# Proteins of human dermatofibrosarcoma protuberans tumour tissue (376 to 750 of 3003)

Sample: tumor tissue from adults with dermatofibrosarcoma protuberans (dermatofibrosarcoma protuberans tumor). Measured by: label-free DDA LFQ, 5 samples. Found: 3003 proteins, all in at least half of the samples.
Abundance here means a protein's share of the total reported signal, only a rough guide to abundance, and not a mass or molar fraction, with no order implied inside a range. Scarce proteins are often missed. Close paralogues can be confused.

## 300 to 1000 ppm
4-trimethylaminobutyraldehyde dehydrogenase (ALDH9A1); Hematopoietic progenitor cell antigen CD34 (CD34); CD81 antigen (CD81); Cold-inducible RNA-binding protein (CIRBP); Calponin-3 (CNN3); Cathepsin D (CTSD); Putative hydrolase DDAH2 (DDAH2); Dolichyl-diphosphooligosaccharide--protein glycosyltransferase 48 kDa subunit (DDOST); RNA-binding protein EWS (EWSR1); Fibrinogen beta chain (FGB); Golgi apparatus protein 1 (GLG1); Histone H1.5 (H1-5); Heterogeneous nuclear ribonucleoprotein A0 (HNRNPA0); Heterogeneous nuclear ribonucleoprotein D-like (HNRNPDL); Heterogeneous nuclear ribonucleoprotein L (HNRNPL); Laminin subunit beta-2 (LAMB2).
Vesicular integral-membrane protein VIP36 (LMAN2); Pyruvate carboxylase, mitochondrial (PC); Proteasome activator complex subunit 2 (PSME2); Small ribosomal subunit protein RACK1 (RACK1); Large ribosomal subunit protein uL22 (RPL17); Large ribosomal subunit protein uL6 (RPL9); Methanethiol oxidase (SELENBP1); Protein SET (SET/SETSIP); ADP/ATP translocase 3 (SLC25A6); T-complex protein 1 subunit alpha (TCP1); Vacuolar protein sorting-associated protein 35 (VPS35); 14-3-3 protein gamma (YWHAG).

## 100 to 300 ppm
Alanine--tRNA ligase, cytoplasmic (AARS1); 3-ketoacyl-CoA thiolase, mitochondrial (ACAA2); ATP-citrate synthase (ACLY); Cytoplasmic aconitate hydratase (ACO1); Cytosolic acyl coenzyme A thioester hydrolase (ACOT7); Alpha-centractin (ACTR1A); Actin-related protein 2 (ACTR2); Gamma-adducin (ADD3); All-trans-retinol dehydrogenase [NAD(+)] ADH1B (ADH1B); Angiotensinogen (AGT); Protein AHNAK2 (AHNAK2); Adenylate kinase isoenzyme 1 (AK1); Aldo-keto reductase family 1 member A1 (AKR1A1); Aflatoxin B1 aldehyde reductase member 2 (AKR7A2); Retinaldehyde dehydrogenase 3 (ALDH1A3); Aldehyde dehydrogenase, mitochondrial (ALDH2); Alpha-aminoadipic semialdehyde dehydrogenase (ALDH7A1); Protein AMBP (AMBP); Ankyrin-2 (ANK2); Annexin A11 (ANXA11); Annexin A3 (ANXA3); AP-1 complex subunit beta-1 (AP1B1); AP-2 complex subunit alpha-1 (AP2A1).
AP-2 complex subunit alpha-2 (AP2A2); AP-2 complex subunit mu (AP2M1); Adipocyte plasma membrane-associated protein (APMAP); ADP-ribosylation factor 1 (ARF1/ARF3); Rho GDP-dissociation inhibitor 2 (ARHGDIB); PRA1 family protein 3 (ARL6IP5); Actin-related protein 2/3 complex subunit 4 (ARPC4); Bifunctional purine biosynthesis protein ATIC (ATIC); Sarcoplasmic/endoplasmic reticulum calcium ATPase 2 (ATP2A2); ATP synthase F(1) complex subunit delta, mitochondrial (ATP5F1D); ATP synthase peripheral stalk subunit d, mitochondrial (ATP5PD); Zinc-alpha-2-glycoprotein (AZGP1); Biglycan (BGN); Flavin reductase (NADPH) (BLVRB); Complement component 1 Q subcomponent-binding protein, mitochondrial (C1QBP); F-actin-capping protein subunit alpha-1 (CAPZA1); Calcium-regulated heat-stable protein 1 (CARHSP1); Caveolin-1 (CAV1); Caveolae-associated protein 1 (CAVIN1); Chromobox protein homolog 1 (CBX1); Cell cycle and apoptosis regulator protein 2 (CCAR2); T-complex protein 1 subunit eta (CCT7); CD59 glycoprotein (CD59).
Cell division control protein 42 homolog (CDC42); Complement factor I (CFI); Creatine kinase B-type (CKB); Tetranectin (CLEC3B); Chloride intracellular channel protein 4 (CLIC4); Calponin-2 (CNN2); Collagen alpha-1(III) chain (COL3A1); Collagen alpha-2(IV) chain (COL4A2); Collagen alpha-1(V) chain (COL5A1); Collagen alpha-2(V) chain (COL5A2); Cartilage oligomeric matrix protein (COMP); Coatomer subunit alpha (COPA); Coatomer subunit beta' (COPB2); Coatomer subunit epsilon (COPE); Coatomer subunit gamma-1 (COPG1); COP9 signalosome complex subunit 6 (COPS6); Coactosin-like protein (COTL1); Copine-1 (CPNE1); Copine-3 (CPNE3); Cysteine-rich protein 1 (CRIP1); Catenin beta-1 (CTNNB1); Catenin delta-1 (CTNND1); Cathepsin B (CTSB).
Src substrate cortactin (CTTN); Protein CutA (CUTA); Cytochrome b5 type B (CYB5B); Serine/threonine-protein kinase DCLK1 (DCLK1); Dynactin subunit 1 (DCTN1); Dynactin subunit 2 (DCTN2); DNA damage-binding protein 1 (DDB1); ATP-dependent RNA helicase DDX3X (DDX3X); Probable ATP-dependent RNA helicase DDX6 (DDX6); 2,4-dienoyl-CoA reductase [(3E)-enoyl-CoA-producing], mitochondrial (DECR1); ATP-dependent RNA helicase DHX15 (DHX15); Dynamin-2 (DNM2); Cytoplasmic dynein 1 light intermediate chain 2 (DYNC1LI2); Enoyl-CoA hydratase, mitochondrial (ECHS1); Early endosome antigen 1 (EEA1); EGF-containing fibulin-like extracellular matrix protein 2 (EFEMP2); 116 kDa U5 small nuclear ribonucleoprotein component (EFTUD2); EH domain-containing protein 4 (EHD4); Eukaryotic translation initiation factor 3 subunit A (EIF3A); Eukaryotic translation initiation factor 3 subunit B (EIF3B); Eukaryotic translation initiation factor 3 subunit F (EIF3F); Eukaryotic initiation factor 4A-III (EIF4A3); Eukaryotic translation initiation factor 4H (EIF4H).
ELAV-like protein 1 (ELAVL1); EMILIN-3 (EMILIN3); Endoglin (ENG); EPM2A-interacting protein 1 (EPM2AIP1); Bifunctional glutamate/proline--tRNA ligase (EPRS1); Erlin-2 (ERLIN2); Endoplasmic reticulum resident protein 44 (ERP44); S-formylglutathione hydrolase (ESD); Extended synaptotagmin-2 (ESYT2); Coagulation factor XIII A chain (F13A1); Fatty acid-binding protein, adipocyte (FABP4); FERM, ARHGEF and pleckstrin domain-containing protein 1 (FARP1); Fibulin-2 (FBLN2); Fibulin-7 (FBLN7); Fibrinogen alpha chain (FGA); Peptidyl-prolyl cis-trans isomerase FKBP10 (FKBP10); Peptidyl-prolyl cis-trans isomerase FKBP1A (FKBP1A); Peptidyl-prolyl cis-trans isomerase FKBP9 (FKBP9); Ferritin heavy chain (FTH1); Ferritin light chain (FTL); Far upstream element-binding protein 1 (FUBP1); Galactokinase (GALK1); Glycine--tRNA ligase (GARS1).
Glutamine amidotransferase-like class 1 domain-containing protein 3, mitochondrial (GATD3); Glyoxalase domain-containing protein 4 (GLOD4); Guanine nucleotide-binding protein G(s) subunit alpha isoforms short (GNAS); Glucosamine-6-phosphate deaminase 1 (GNPDA1); Aspartate aminotransferase, mitochondrial (GOT2); Glyoxylate reductase/hydroxypyruvate reductase (GRHPR); Glutathione reductase, mitochondrial (GSR); Glutathione synthetase (GSS); Glutathione S-transferase Mu 2 (GSTM2); Glutathione S-transferase omega-1 (GSTO1); Histone H2A.V (H2AZ2/H2AZ1); Very-long-chain (3R)-3-hydroxyacyl-CoA dehydratase 3 (HACD3); Hydroxyacyl-coenzyme A dehydrogenase, mitochondrial (HADH); Vigilin (HDLBP); Adenosine 5'-monophosphoramidase HINT1 (HINT1); Hexokinase-1 (HK1); Heterogeneous nuclear ribonucleoprotein A/B (HNRNPAB); Heterogeneous nuclear ribonucleoprotein F (HNRNPF); Heterogeneous nuclear ribonucleoprotein H2 (HNRNPH2); Heterogeneous nuclear ribonucleoprotein U-like protein 1 (HNRNPUL1); Heterogeneous nuclear ribonucleoprotein U-like protein 2 (HNRNPUL2); Histidine-rich glycoprotein (HRG); 3-hydroxyacyl-CoA dehydrogenase type-2 (HSD17B10).
Stress-70 protein, mitochondrial (HSPA9); 10 kDa heat shock protein, mitochondrial (HSPE1); Hypoxia up-regulated protein 1 (HYOU1); Isocitrate dehydrogenase [NADP] cytoplasmic (IDH1); Isocitrate dehydrogenase [NADP], mitochondrial (IDH2); Immunoglobulin heavy constant gamma 4 (IGHG4); Immunoglobulin heavy constant mu (IGHM); Immunoglobulin kappa variable 2D-28 (IGKV2D-28/IGKV2-28); Immunoglobulin kappa variable 3-20 (IGKV3-20); Scaffold protein ILK (ILK); Inverted formin-2 (INF2); Importin-5 (IPO5); Immunoglobulin superfamily containing leucine-rich repeat protein (ISLR); Integrin alpha-V (ITGAV); Inter-alpha-trypsin inhibitor heavy chain H1 (ITIH1); Inter-alpha-trypsin inhibitor heavy chain H2 (ITIH2); Junction plakoglobin (JUP); KN motif and ankyrin repeat domain-containing protein 2 (KANK2); Kinesin-1 heavy chain (KIF5B); Kinesin light chain 1 (KLC1); Keratin, type II cytoskeletal 2 epidermal (KRT2); Kinectin (KTN1); Laminin subunit alpha-2 (LAMA2).
Plastin-2 (LCP1); LEM domain-containing protein 2 (LEMD2); Galectin-3-binding protein (LGALS3BP); Leukotriene A-4 hydrolase (LTA4H); Latent-transforming growth factor beta-binding protein 2 (LTBP2); Microtubule-actin cross-linking factor 1, isoforms 1/2/3/5 (MACF1); Core histone macro-H2A.2 (MACROH2A2); Microfibrillar-associated protein 2 (MFAP2); Myosin phosphatase Rho-interacting protein (MPRIP); 3-mercaptopyruvate sulfurtransferase (MPST); Myotrophin (MTPN); Unconventional myosin-Ib (MYO1B); Myoferlin (MYOF); Nascent polypeptide-associated complex subunit alpha (NACA); N-acetyl-D-glucosamine kinase (NAGK); N-acetylneuraminate-9-phosphate synthase (NANS); Nucleosome assembly protein 1-like 1 (NAP1L1); Asparagine--tRNA ligase, cytoplasmic (NARS1); NADH-ubiquinone oxidoreductase 75 kDa subunit, mitochondrial (NDUFS1); Non-POU domain-containing octamer-binding protein (NONO); 5'-nucleotidase (NT5E); Nuclear transport factor 2 (NUTF2); 2-oxoglutarate dehydrogenase complex component E1 (OGDH).
Obg-like ATPase 1 (OLA1); Olfactomedin-like protein 1 (OLFML1); Olfactomedin-like protein 3 (OLFML3); Proliferation-associated protein 2G4 (PA2G4); Polyadenylate-binding protein 1 (PABPC1/PABPC3); Polyadenylate-binding protein 2 (PABPN1); Platelet-activating factor acetylhydrolase IB subunit alpha1 (PAFAH1B3); PALM2-AKAP2 fusion protein (PALM2AKAP2); Poly [ADP-ribose] polymerase 1 (PARP1); Alpha-parvin (PARVA); Protein-L-isoaspartate(D-aspartate) O-methyltransferase (PCMT1); Prenylcysteine oxidase 1 (PCYOX1); Programmed cell death protein 6 (PDCD6); PDZ and LIM domain protein 1 (PDLIM1); Pyridoxal kinase (PDXK); ATP-dependent 6-phosphofructokinase, liver type (PFKL); ATP-dependent 6-phosphofructokinase, muscle type (PFKM); 6-phosphogluconolactonase (PGLS); N-acetylmuramoyl-L-alanine amidase (PGLYRP2); Phosphopentomutase (PGM2); Membrane-associated progesterone receptor component 1 (PGRMC1); Membrane-associated progesterone receptor component 2 (PGRMC2); Prohibitin 1 (PHB1).
Prohibitin-2 (PHB2); Phosphatidylinositol-binding clathrin assembly protein (PICALM); Plasminogen (PLG); Plexin-B2 (PLXNB2); Protein PML (PML); Protein O-glucosyltransferase 3 (POGLUT3); Inorganic pyrophosphatase (PPA1); Liprin-beta-1 (PPFIBP1); Periplakin (PPL); Serine/threonine-protein phosphatase PP1-alpha catalytic subunit (PPP1CA); cAMP-dependent protein kinase catalytic subunit alpha (PRKACA); cAMP-dependent protein kinase type II-alpha regulatory subunit (PRKAR2A); Protein kinase C alpha type (PRKCA); Pre-mRNA-processing factor 19 (PRPF19); Pre-mRNA-processing-splicing factor 8 (PRPF8); Proteasome subunit alpha type-2 (PSMA2); Proteasome subunit alpha type-5 (PSMA5); Proteasome subunit alpha type-6 (PSMA6); Proteasome subunit alpha type-7 (PSMA7); Proteasome subunit beta type-2 (PSMB2); Proteasome subunit beta type-3 (PSMB3); 26S proteasome regulatory subunit 4 (PSMC1); 26S proteasome regulatory subunit 7 (PSMC2).
26S proteasome regulatory subunit 6A (PSMC3); 26S proteasome regulatory subunit 8 (PSMC5); 26S proteasome regulatory subunit 10B (PSMC6); 26S proteasome non-ATPase regulatory subunit 1 (PSMD1); 26S proteasome non-ATPase regulatory subunit 11 (PSMD11); 26S proteasome non-ATPase regulatory subunit 2 (PSMD2); Prostaglandin reductase 1 (PTGR1); Parathymosin (PTMS); Peroxidasin homolog (PXDN); Glycogen phosphorylase, brain form (PYGB); Ras-related protein Rab-11B (RAB11B/RAB11A); Ras-related protein Rab-2A (RAB2A); Ras-related protein Rab-5B (RAB5B); Ras-related protein Rab-5C (RAB5C); Ras-related protein Rab-6A (RAB6A); Ras-related protein Rab-7a (RAB7A); UV excision repair protein RAD23 homolog B (RAD23B); Ankycorbin (RAI14); Ras-related protein Ral-B (RALB); RNA-binding protein Raly (RALY); Ran-specific GTPase-activating protein (RANBP1); Histone-binding protein RBBP4 (RBBP4); RNA-binding protein 3 (RBM3).
ATP-dependent DNA helicase Q1 (RECQL); Aminopeptidase B (RNPEP); Large ribosomal subunit protein uL11 (RPL12); Large ribosomal subunit protein eL22 (RPL22); Large ribosomal subunit protein eL27 (RPL27); Large ribosomal subunit protein uL3 (RPL3); Large ribosomal subunit protein uL4 (RPL4); Large ribosomal subunit protein uL18 (RPL5); Large ribosomal subunit protein uL30 (RPL7); Large ribosomal subunit protein uL10 (RPLP0/RPLP0P6); Small ribosomal subunit protein eS12 (RPS12); Small ribosomal subunit protein uS15 (RPS13); Small ribosomal subunit protein uS8 (RPS15A); Small ribosomal subunit protein uS9 (RPS16); Small ribosomal subunit protein eS17 (RPS17); Small ribosomal subunit protein uS13 (RPS18); Small ribosomal subunit protein eS19 (RPS19); Small ribosomal subunit protein uS5 (RPS2); Small ribosomal subunit protein eS21 (RPS21); Small ribosomal subunit protein eS4, X isoform (RPS4X); Small ribosomal subunit protein eS7 (RPS7); Ras suppressor protein 1 (RSU1); Reticulon-4 (RTN4).
RNA transcription, translation and transport factor protein (RTRAF); RuvB-like 1 (RUVBL1); Protein S100-A10 (S100A10); Protein S100-A11 (S100A11); Protein S100-A4 (S100A4); Deoxynucleoside triphosphate triphosphohydrolase SAMHD1 (SAMHD1); Serine--tRNA ligase, cytoplasmic (SARS1); Vesicle-trafficking protein SEC22b (SEC22B); Protein transport protein Sec23A (SEC23A); Protein transport protein Sec31A (SEC31A); Leukocyte elastase inhibitor (SERPINB1); Serpin B6 (SERPINB6); Alpha-2-antiplasmin (SERPINF2); Splicing factor 3A subunit 1 (SF3A1); Splicing factor 3B subunit 1 (SF3B1); Splicing factor 3B subunit 2 (SF3B2); Splicing factor 3B subunit 3 (SF3B3); SH3 domain-binding glutamic acid-rich-like protein 3 (SH3BGRL3); Small nuclear ribonucleoprotein Sm D3 (SNRPD3); NHP2-like protein 1 (SNU13); C-Jun-amino-terminal kinase-interacting protein 4 (SPAG9); SPARC (SPARC); Spondin-1 (SPON1).
Sorcin (SRI); Spermidine synthase (SRM); Signal recognition particle 14 kDa protein (SRP14); Serine/arginine-rich splicing factor 1 (SRSF1); Signal transducer and activator of transcription 3 (STAT3); Activated RNA polymerase II transcriptional coactivator p15 (SUB1); Small ubiquitin-related modifier 2 (SUMO2/SUMO4/SUMO3); SUN domain-containing protein 2 (SUN2); Tubulin-specific chaperone A (TBCA); Protein TFG (TFG); Thy-1 membrane glycoprotein (THY1); Tight junction protein 1 (TJP1); Transmembrane emp24 domain-containing protein 10 (TMED10); Transmembrane emp24 domain-containing protein 9 (TMED9); Transmembrane protein 43 (TMEM43); Tropomodulin-3 (TMOD3); 182 kDa tankyrase-1-binding protein (TNKS1BP1); Tensin-1 (TNS1); Quinone oxidoreductase PIG3 (TP53I3); Tumor protein D54 (TPD52L2); Tripeptidyl-peptidase 1 (TPP1); Nucleoprotein TPR (TPR); Tryptase alpha/beta-1 (TPSAB1/TPSB2).
Translin (TSN); Elongation factor Tu, mitochondrial (TUFM); Thioredoxin (TXN); Thioredoxin domain-containing protein 17 (TXNDC17); Thioredoxin domain-containing protein 5 (TXNDC5); Thioredoxin-like protein 1 (TXNL1); Splicing factor U2AF 65 kDa subunit (U2AF2); SUMO-activating enzyme subunit 2 (UBA2); SUMO-conjugating enzyme UBC9 (UBE2I); Ubiquitin-conjugating enzyme E2 N (UBE2N); UDP-glucose 6-dehydrogenase (UGDH); UDP-glucose:glycoprotein glucosyltransferase 1 (UGGT1); UTP--glucose-1-phosphate uridylyltransferase (UGP2); Cytochrome b-c1 complex subunit 1, mitochondrial (UQCRC1); Cytochrome b-c1 complex subunit 2, mitochondrial (UQCRC2); Ubiquitin carboxyl-terminal hydrolase 14 (USP14); Ubiquitin carboxyl-terminal hydrolase 5 (USP5); Vesicle-associated membrane protein-associated protein A (VAPA); Valine--tRNA ligase (VARS1); Non-selective voltage-gated ion channel VDAC2 (VDAC2); Vitronectin (VTN); Xaa-Pro aminopeptidase 1 (XPNPEP1); Exportin-1 (XPO1).
14-3-3 protein eta (YWHAH); Zyxin (ZYX).